## Bos taurus CCDC93, Coiled-coil domain-containing protein 93 [A4IFE0]

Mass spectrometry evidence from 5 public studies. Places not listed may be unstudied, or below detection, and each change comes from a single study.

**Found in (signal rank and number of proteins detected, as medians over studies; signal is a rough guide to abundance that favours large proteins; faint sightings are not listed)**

- kidney	rank 600 of 5200 (1 study)
- 4-6 cell embryo	rank 560 of 1600 (1 study)
- 8-12 cell embryo	rank 660 of 1600 (1 study)
- arcuate nucleus	rank 1700 of 4300 (1 study)
- submandibular gland	rank 2100 of 3100 (1 study)
- granulosa cells	rank 2700 of 4100 (1 study)